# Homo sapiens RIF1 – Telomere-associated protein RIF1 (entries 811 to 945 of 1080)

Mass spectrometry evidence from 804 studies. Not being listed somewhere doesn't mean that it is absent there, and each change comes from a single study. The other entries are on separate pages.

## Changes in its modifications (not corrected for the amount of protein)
* S1542 phosphorylation (Q5UIP0): human hepatocellular carcinoma cells, phosphopeptide-enriched | glucagon vs vehicle | 15-fold higher (n=4)
* S1542 phosphorylation (Q5UIP0): human MIA PaCa-2 cells | 10% serum (10 min) vs untreated | 2.2-fold higher (n=4)
* S1542 phosphorylation (Q5UIP0): human ML-1 cells | 10% serum (10 min) vs untreated | 2.1-fold higher (n=4)
* S1542 phosphorylation (Q5UIP0): human PANC-1 pancreatic carcinoma cells | vvDD-IL2 vaccinia virus infection vs mock | 1.6-fold lower (n=4)
* S1542 phosphorylation (Q5UIP0): human skin-derived mast cells cultured from skin | SCF (8 min) vs untreated | quantified only in SCF 8 min (n=3)
* S1542 phosphorylation (Q5UIP0): human SW-480 colorectal adenocarcinoma cells | LB-100 (4 µM, 12 h) vs untreated | quantified only in LB-100 (n=4)
* S1552 phosphorylation (Q5UIP0): FACS-sorted erythroid cells from in vitro differentiation of human CD34+ hematopoietic stem and progenitor cells | orthochromatic stage vs polychromatophilic stage | 3.5-fold lower (n=4)
* S1552 phosphorylation (Q5UIP0): human OVCAR5 ovarian cancer cells | cisplatin for 24 h vs untreated, V5-CT45 cells | 3.7-fold higher (n=4)
* S1554 phosphorylation (Q5UIP0): FACS-sorted erythroid cells from in vitro differentiation of human CD34+ hematopoietic stem and progenitor cells | orthochromatic stage vs polychromatophilic stage | 5.3-fold lower (n=4)
* S1554 phosphorylation (Q5UIP0): human RPE1 epithelial cells | DYRK1B-SFB overexpression (doxycycline, 36 h) vs DYRK1B control line | 6.5-fold lower (n=2)
* S1554 phosphorylation (Q5UIP0): human pluripotent stem cells differentiating into cerebral organoids | 8 days vs 0 min of differentiation | 1.4-fold lower (n=4)
* S1554 phosphorylation (Q5UIP0): human SU-DHL-4 cells | additional 10% serum (10 min) vs untreated | 1.6-fold higher (n=4)
* S1556 phosphorylation (Q5UIP0): human PANC-1 pancreatic carcinoma cells | vvDD-IL2 vaccinia virus infection vs mock | 1.6-fold higher (n=4)
* S1556 phosphorylation (Q5UIP0): human RPE1 epithelial cells | DYRK1B-SFB overexpression (doxycycline, 36 h) vs DYRK1B control line | 3.1-fold lower (n=2)
* S1579 phosphorylation (Q5UIP0): human A549 cells | HBSS starvation (1 h) vs fed DMEM | 2.2-fold higher (n=6)
* S1579 phosphorylation (Q5UIP0): human BL-2 Burkitt lymphoma cells | 30 min anti-IgM stimulation vs unstimulated, both with DMSO solvent | 2.8-fold lower (n=2)
* S1579 phosphorylation (Q5UIP0): human coronary artery endothelial cells in culture | VEGFA (5 min) vs untreated | 1.9-fold higher (n=4)
* S1579 phosphorylation (Q5UIP0): human OVCAR5 ovarian cancer cells | cisplatin for 24 h vs untreated, V5-CT45 cells | 1.5-fold higher (n=4)
* S1579 phosphorylation (Q5UIP0): human PANC-1 pancreatic carcinoma cells | vvDD-IL2 vaccinia virus infection vs mock | 1.3-fold lower (n=4)
* S1579 phosphorylation (Q5UIP0): human RPE-1 retinal pigment epithelial cells | DYRK1A(WT)-SFB overexpression vs parental | 1.9-fold lower (n=4)
* S1579 phosphorylation (Q5UIP0): human RPE-1 retinal pigment epithelial cells | kinase-dead DYRK1A(K188R)-SFB vs wild-type DYRK1A-SFB overexpression | 1.7-fold higher (n=4)
* S1579 phosphorylation (Q5UIP0): human skin-derived mast cells cultured from skin | SCF (8 min) vs untreated | quantified only in SCF 8 min (n=3)
* S1579 phosphorylation (Q5UIP0): human pluripotent stem cells differentiating into cerebral organoids | 4 days vs 0 min of differentiation | 1.8-fold lower (n=4)
* S1579 phosphorylation (Q5UIP0): human pluripotent stem cells differentiating into cerebral organoids | 8 days vs 0 min of differentiation | 2-fold lower (n=4)
* S1579 phosphorylation (Q5UIP0): human U251 glioblastoma cells | 10 µM ALGERNON (72 h) vs untreated | 1.9-fold higher (n=4)
* S1608 phosphorylation (Q5UIP0): human BL-2 Burkitt lymphoma cells | 30 min anti-IgM stimulation vs unstimulated, both with DMSO solvent | 1.5-fold higher (n=2)
* S1608 phosphorylation (Q5UIP0): human pluripotent stem cells differentiating into cerebral organoids | 8 days vs 0 min of differentiation | 1.6-fold lower (n=4)
* S1613 phosphorylation (Q5UIP0): human BL-2 Burkitt lymphoma cells | 30 min anti-IgM stimulation vs unstimulated, both with DMSO solvent | 2.9-fold higher (n=2)
* S1613 phosphorylation (Q5UIP0): human OVCAR5 ovarian cancer cells | cisplatin for 24 h vs untreated, V5-CT45 cells | quantified only in CT45 cisplatin 24h (n=4)
* S1616 phosphorylation (Q5UIP0): human BL-2 Burkitt lymphoma cells | 30 min anti-IgM stimulation vs unstimulated, both with DMSO solvent | 2.7-fold higher (n=2)
* S1616 phosphorylation (Q5UIP0): human cardiac myocytes (HCM) in culture | 10% serum (10 min) vs untreated | 1.8-fold higher (n=4)
* S1616 phosphorylation (Q5UIP0): human HCT116 cells | Salmonella infection for 2 h vs 30 min | 2.2-fold lower (n=3)
* S1616 phosphorylation (Q5UIP0): human hepatocellular carcinoma cells, phosphopeptide-enriched | glucagon vs vehicle | quantified only in glucagon (n=4)
* S1616 phosphorylation (Q5UIP0): human retinal pigment epithelial cells | okadaic acid vs untreated | 1.4-fold higher (n=3)
* S1616 phosphorylation (Q5UIP0): human RPE1 epithelial cells | DYRK1B-SFB overexpression (doxycycline, 36 h) vs DYRK1B control line | 4.1-fold lower (n=2)
* S1616 phosphorylation (Q5UIP0): human skin-derived mast cells cultured from skin | SCF (30 min) vs untreated | 3.4-fold higher (n=3)
* S1616 phosphorylation (Q5UIP0): human skin-derived mast cells cultured from foreskin tissue | SCF (30 min) vs untreated | 3.4-fold higher (n=3)
* S1616 phosphorylation (Q5UIP0): human pluripotent stem cells differentiating into cerebral organoids | 4 days vs 0 min of differentiation | 2.9-fold lower (n=4)
* S1616 phosphorylation (Q5UIP0): human pluripotent stem cells differentiating into cerebral organoids | 8 days vs 0 min of differentiation | 2.8-fold lower (n=4)
* S1625 phosphorylation (Q5UIP0): human PANC-1 pancreatic carcinoma cells | vvDD-IL2 vaccinia virus infection vs mock | 2.6-fold higher (n=4)
* S1663 phosphorylation (Q5UIP0): human ML-1 cells | 10% serum (10 min) vs untreated | 30-fold higher (n=4)
* S1663 phosphorylation (Q5UIP0): human RPE-1 retinal pigment epithelial cells | DYRK1A(WT)-SFB overexpression vs parental | 2.1-fold lower (n=4)
* S1663 phosphorylation (Q5UIP0): human RPE-1 retinal pigment epithelial cells | kinase-dead DYRK1A(K188R)-SFB vs wild-type DYRK1A-SFB overexpression | 2.7-fold higher (n=4)
* S1688 phosphorylation (Q5UIP0): human 5637 bladder cancer cells | hypoxia and glucose deprivation vs normoxia and glucose-replete | 2.7-fold lower (n=3)
* S1688 phosphorylation (Q5UIP0): human A549 cells | HBSS starvation (1 h) vs fed DMEM | 1.8-fold higher (n=6)
* S1688 phosphorylation (Q5UIP0): human HaCaT cells | 10% serum (10 min) vs untreated | 1.5-fold higher (n=4)
* S1688 phosphorylation (Q5UIP0): human foreskin fibroblast HFF-1 cells | monkeypox virus infection (24 h) vs mock | quantified only in MPXV 24 h (n=5)
* S1688 phosphorylation (Q5UIP0): human liver cancer cells | PIM3 overexpression vs control | 1.6-fold higher (n=3)
* S1688 phosphorylation (Q5UIP0): human OVCAR5 ovarian cancer cells | cisplatin for 24 h vs untreated, V5 control cells | 1.9-fold higher (n=4)
* S1688 phosphorylation (Q5UIP0): human OVCAR5 ovarian cancer cells | cisplatin for 24 h vs untreated, V5-CT45 cells | 1.8-fold higher (n=4)
* S1688 phosphorylation (Q5UIP0): human retinal pigment epithelial cells | USP7 inhibitor (2 h) vs untreated | 2.6-fold lower (n=3)
* S1688 phosphorylation (Q5UIP0): human retinal pigment epithelial cells | USP7 inhibitor (4 h) vs untreated | 3.4-fold lower (n=2)
* S1688 phosphorylation (Q5UIP0): human RPE1 epithelial cells | DYRK1B-SFB overexpression (doxycycline, 36 h) vs DYRK1B control line | 1.5-fold lower (n=2)
* S1688 phosphorylation (Q5UIP0): human RPE-1 retinal pigment epithelial cells | DYRK1A(WT)-SFB overexpression vs parental | 2.1-fold lower (n=4)
* S1688 phosphorylation (Q5UIP0): human RPE-1 retinal pigment epithelial cells | kinase-dead DYRK1A(K188R)-SFB vs wild-type DYRK1A-SFB overexpression | 1.8-fold higher (n=4)
* S1688 phosphorylation (Q5UIP0): human pluripotent stem cells differentiating into cerebral organoids | 8 days vs 0 min of differentiation | 1.9-fold lower (n=4)
* S1688 phosphorylation (Q5UIP0): human SU-DHL-4 cells | additional 10% serum (10 min) vs untreated | 1.8-fold higher (n=4)
* S1688 phosphorylation (Q5UIP0): human SW837 colorectal cancer cells | MRTX1257 (24 h) vs DMSO | 1.6-fold lower (n=4)
* S1688 phosphorylation (Q5UIP0): human U2OS osteosarcoma cells | ionizing irradiation vs untreated, urea lysis | 2.1-fold higher (n=3)
* S1688 phosphorylation (Q5UIP0): human U2OS osteosarcoma cells | ionizing irradiation vs untreated, RNA-Bee lysis | 2.4-fold higher (n=3)
* S1693 phosphorylation (Q5UIP0): human OVCAR5 ovarian cancer cells | cisplatin for 24 h vs untreated, V5 control cells | 5.1-fold higher (n=4)
* S1693 phosphorylation (Q5UIP0): human OVCAR5 ovarian cancer cells | cisplatin for 24 h vs untreated, V5-CT45 cells | 4.9-fold higher (n=4)
* S1693 phosphorylation (Q5UIP0): human RPE1 epithelial cells | DYRK1B-SFB overexpression (doxycycline, 36 h) vs DYRK1B control line | 1.7-fold lower (n=2)
* S1693 phosphorylation (Q5UIP0): human SW-480 colorectal adenocarcinoma cells | LB-100 (4 µM, 12 h) vs untreated | 2.2-fold higher (n=4)
* S1697 phosphorylation (Q5UIP0): human PANC-1 pancreatic carcinoma cells | vvDD-IL2 vaccinia virus infection vs mock | 1.4-fold higher (n=4)
* S1697 phosphorylation (Q5UIP0): human RPE1 epithelial cells | DYRK1B-SFB overexpression (doxycycline, 36 h) vs DYRK1B control line | 1.4-fold higher (n=2)
* S1706 phosphorylation (Q5UIP0): human pluripotent stem cells differentiating into cerebral organoids | 4 days vs 0 min of differentiation | 1.8-fold lower (n=4)
* S1706 phosphorylation (Q5UIP0): human pluripotent stem cells differentiating into cerebral organoids | 8 days vs 0 min of differentiation | 2.1-fold lower (n=4)
* S1810 phosphorylation (Q5UIP0): human ML-1 cells | 10% serum (10 min) vs untreated | 2.5-fold higher (n=4)
* S1810 phosphorylation (Q5UIP0): human RPE-1 retinal pigment epithelial cells | kinase-dead DYRK1A(K188R)-SFB vs wild-type DYRK1A-SFB overexpression | quantified only in DYRK1A K188R overexpression (n=4)
* S1810 phosphorylation (Q5UIP0): human pluripotent stem cells differentiating into cerebral organoids | 4 days vs 0 min of differentiation | 1.4-fold lower (n=4)
* S1810 phosphorylation (Q5UIP0): human pluripotent stem cells differentiating into cerebral organoids | 8 days vs 0 min of differentiation | 1.8-fold lower (n=4)
* S1873 phosphorylation (Q5UIP0): human 59M ovarian cancer cells | CT45 siRNA vs control siRNA, carboplatin | quantified only in siCT45 carboplatin (n=4)
* S1873 phosphorylation (Q5UIP0): human HaCaT cells | 10% serum (10 min) vs untreated | 1.5-fold higher (n=4)
* S1873 and/or S1876 phosphorylation (Q5UIP0): human A549-ACE2 cells | SARS-CoV-2 infection (24 h) vs mock | 2.9-fold higher (n=3)
* S1876 phosphorylation (Q5UIP0): human 59M ovarian cancer cells | CT45 siRNA vs control siRNA, carboplatin | quantified only in siCT45 carboplatin (n=4)
* S1876 phosphorylation (Q5UIP0): human MIA PaCa-2 pancreatic cancer cells | MRTX1257 (24 h) vs DMSO | 2.3-fold higher (n=4)
* S1876 phosphorylation (Q5UIP0): human OVCAR5 ovarian cancer cells | cisplatin for 24 h vs untreated, V5-CT45 cells | 3.1-fold higher (n=4)
* S1876 phosphorylation (Q5UIP0): human PANC-1 pancreatic carcinoma cells | vvDD-IL2 vaccinia virus infection vs mock | 1.5-fold higher (n=4)
* S1876 phosphorylation (Q5UIP0): human pluripotent stem cells differentiating into cerebral organoids | 8 days vs 0 min of differentiation | 2.2-fold lower (n=4)
* S1876 phosphorylation (Q5UIP0): human SW-480 colorectal adenocarcinoma cells | LB-100 (4 µM, 12 h) vs untreated | 2.3-fold higher (n=4)
* S1926 phosphorylation (Q5UIP0): human HaCaT cells | 10% serum (10 min) vs untreated | 4.6-fold higher (n=4)
* S1974 phosphorylation (Q5UIP0): human OVCAR5 ovarian cancer cells | cisplatin for 24 h vs untreated, V5-CT45 cells | 1.9-fold higher (n=4)
* S2144 phosphorylation (Q5UIP0): human cardiac myocytes (HCM) in culture | 10% serum (10 min) vs untreated | 2.7-fold lower (n=4)
* S2144 phosphorylation (Q5UIP0): human NCI-H358 lung cancer cells | MRTX1257 (24 h) vs DMSO | 2.6-fold lower (n=4)
* S2144 phosphorylation (Q5UIP0): human MIA PaCa-2 pancreatic cancer cells | MRTX1257 (24 h) vs DMSO | 2-fold lower (n=4)
* S2144 phosphorylation (Q5UIP0): human ML-1 cells | 10% serum (10 min) vs untreated | 1.5-fold lower (n=4)
* S2144 phosphorylation (Q5UIP0): human retinal pigment epithelial cells | USP7 inhibitor (2 h) vs untreated | 1.6-fold lower (n=3)
* S2144 phosphorylation (Q5UIP0): human retinal pigment epithelial cells | USP7 inhibitor (4 h) vs untreated | 1.6-fold lower (n=2)
* S2144 phosphorylation (Q5UIP0): human pluripotent stem cells differentiating into cerebral organoids | 4 days vs 0 min of differentiation | 2.4-fold lower (n=4)
* S2144 phosphorylation (Q5UIP0): human pluripotent stem cells differentiating into cerebral organoids | 8 days vs 0 min of differentiation | 2.7-fold lower (n=4)
* S2144 phosphorylation (Q5UIP0): human SW837 colorectal cancer cells | MRTX1257 (24 h) vs DMSO | 1.4-fold lower (n=4)
* S2144 phosphorylation (Q5UIP0): human U251 glioblastoma cells | 10 µM ALGERNON (72 h) vs untreated | 1.7-fold higher (n=4)
* S2157 phosphorylation (Q5UIP0): human RPE-1 retinal pigment epithelial cells | DYRK1A(WT)-SFB overexpression vs parental | 6-fold lower (n=4)
* S2157 phosphorylation (Q5UIP0): human RPE-1 retinal pigment epithelial cells | kinase-dead DYRK1A(K188R)-SFB vs wild-type DYRK1A-SFB overexpression | 5.5-fold higher (n=4)
* S2161 phosphorylation (Q5UIP0): human A549-ACE2 cells | SARS-CoV-2 infection (24 h) vs mock | 1.7-fold lower (n=3)
* S2161 phosphorylation (Q5UIP0): human BL-2 Burkitt lymphoma cells | 30 min anti-IgM stimulation vs unstimulated, both with DMSO solvent | 1.4-fold lower (n=2)
* S2161 phosphorylation (Q5UIP0): FACS-sorted erythroid cells from in vitro differentiation of human CD34+ hematopoietic stem and progenitor cells | orthochromatic stage vs polychromatophilic stage | 6.2-fold lower (n=4)
* S2161 phosphorylation (Q5UIP0): human HCT116 cells | Salmonella infection (30 min) vs uninfected | 1.9-fold lower (n=3)
* S2161 phosphorylation (Q5UIP0): human HCT116 cells | Salmonella infection (2 h) vs uninfected | 1.7-fold lower (n=3)
* S2161 phosphorylation (Q5UIP0): human PANC-1 pancreatic carcinoma cells | vvDD-IL2 vaccinia virus infection vs mock | 1.3-fold lower (n=4)
* S2161 phosphorylation (Q5UIP0): human pancreatic ductal adenocarcinoma cells | copanlisib (24 h) vs vehicle control (24 h) | 2-fold lower (n=3)
* S2161 phosphorylation (Q5UIP0): human pancreatic ductal adenocarcinoma cells | copanlisib plus subasumstat (24 h) vs vehicle control (24 h) | 1.7-fold lower (n=3)
* S2161 phosphorylation (Q5UIP0): human RPE-1 retinal pigment epithelial cells | DYRK1A(WT)-SFB overexpression vs parental | 4.4-fold lower (n=4)
* S2161 phosphorylation (Q5UIP0): human RPE-1 retinal pigment epithelial cells | kinase-dead DYRK1A(K188R)-SFB vs wild-type DYRK1A-SFB overexpression | 4.1-fold higher (n=4)
* S2161 phosphorylation (Q5UIP0): human pluripotent stem cells differentiating into cerebral organoids | 4 days vs 0 min of differentiation | 1.5-fold lower (n=4)
* S2161 phosphorylation (Q5UIP0): human pluripotent stem cells differentiating into cerebral organoids | 8 days vs 0 min of differentiation | 1.8-fold lower (n=4)
* S2161 phosphorylation (Q5UIP0): human U251 glioblastoma cells | 10 µM ALGERNON (72 h) vs untreated | 2-fold higher (n=4)
* S2163 phosphorylation (Q5UIP0): human BL-2 Burkitt lymphoma cells | 30 min anti-IgM stimulation vs unstimulated, both with DMSO solvent | 1.5-fold lower (n=2)
* S2172 phosphorylation (Q5UIP0): human BL-2 Burkitt lymphoma cells | 30 min anti-IgM stimulation vs unstimulated, both with DMSO solvent | 1.6-fold lower (n=2)
* S2172 phosphorylation (Q5UIP0): human NCI-H358 lung cancer cells | MRTX1257 (24 h) vs DMSO | 1.4-fold lower (n=4)
* S2172 phosphorylation (Q5UIP0): human MIA PaCa-2 pancreatic cancer cells | MRTX1257 (24 h) vs DMSO | 3.2-fold lower (n=4)
* S2172 phosphorylation (Q5UIP0): human PANC-1 pancreatic carcinoma cells | vvDD-IL2 vaccinia virus infection vs mock | 2.4-fold lower (n=4)
* S2172 phosphorylation (Q5UIP0): human pancreatic ductal adenocarcinoma cells | copanlisib (24 h) vs vehicle control (24 h) | 2.1-fold lower (n=3)
* S2172 phosphorylation (Q5UIP0): human pancreatic ductal adenocarcinoma cells | copanlisib plus subasumstat (24 h) vs vehicle control (24 h) | 2-fold lower (n=3)
* S2172 phosphorylation (Q5UIP0): human RPE-1 retinal pigment epithelial cells | DYRK1A(WT)-SFB overexpression vs parental | 3.1-fold lower (n=4)
* S2172 phosphorylation (Q5UIP0): human RPE-1 retinal pigment epithelial cells | kinase-dead DYRK1A(K188R)-SFB vs wild-type DYRK1A-SFB overexpression | 3-fold higher (n=4)
* S2172 and/or S2176 phosphorylation (Q5UIP0): human U251 glioblastoma cells | 10 µM ALGERNON (72 h) vs untreated | 1.7-fold higher (n=4)
* S2176 phosphorylation (Q5UIP0): human BT-474 cells | 10% serum (10 min) vs untreated | 1.6-fold lower (n=4)
* S2176 phosphorylation (Q5UIP0): human DLD-1 cells | 10% serum (10 min) vs untreated | 1.8-fold lower (n=4)
* S2176 phosphorylation (Q5UIP0): human NCI-H358 lung cancer cells | MRTX1257 (24 h) vs DMSO | 2.3-fold lower (n=4)
* S2176 phosphorylation (Q5UIP0): human HaCaT cells | 10% serum (10 min) vs untreated | 5.5-fold lower (n=4)
* S2176 phosphorylation (Q5UIP0): human ML-1 cells | 10% serum (10 min) vs untreated | 2.7-fold lower (n=4)
* S2176 phosphorylation (Q5UIP0): human PANC-1 pancreatic carcinoma cells | vvDD-IL2 vaccinia virus infection vs mock | 2.5-fold lower (n=4)
* S2189 phosphorylation (Q5UIP0): human OVCAR5 ovarian cancer cells | cisplatin for 24 h vs untreated, V5 control cells | quantified only in V5 cisplatin 24h (n=4)
* S2189 phosphorylation (Q5UIP0): human OVCAR5 ovarian cancer cells | cisplatin for 24 h vs untreated, V5-CT45 cells | quantified only in CT45 cisplatin 24h (n=4)
* S2195 phosphorylation (Q5UIP0): human RPE1 epithelial cells | DYRK1B-SFB overexpression (doxycycline, 36 h) vs DYRK1B control line | 1.9-fold lower (n=2)
* S2195 phosphorylation (Q5UIP0): human pluripotent stem cells differentiating into cerebral organoids | 4 days vs 0 min of differentiation | 2.1-fold lower (n=4)
* S2195 phosphorylation (Q5UIP0): human pluripotent stem cells differentiating into cerebral organoids | 8 days vs 0 min of differentiation | 2.4-fold lower (n=4)
* S2196 phosphorylation (Q5UIP0): human 5637 bladder cancer cells | hypoxia and glucose deprivation vs normoxia and glucose-replete | quantified only in 5637 normoxia (n=3)
* S2196 phosphorylation (Q5UIP0): human BL-2 Burkitt lymphoma cells | 30 min anti-IgM stimulation vs unstimulated, both with DMSO solvent | 4-fold lower (n=2)
* S2196 phosphorylation (Q5UIP0): human NCI-H358 lung cancer cells | MRTX1257 (24 h) vs DMSO | 2.1-fold lower (n=4)
* S2196 phosphorylation (Q5UIP0): human foreskin fibroblast HFF-1 cells | monkeypox virus infection (24 h) vs mock | 1.8-fold lower (n=5)
* S2196 phosphorylation (Q5UIP0): human Jurkat T cells | activation for 18 h vs unstimulated | 1.7-fold lower (n=3)
* S2196 phosphorylation (Q5UIP0): human MIA PaCa-2 pancreatic cancer cells | MRTX1257 (24 h) vs DMSO | 1.7-fold lower (n=4)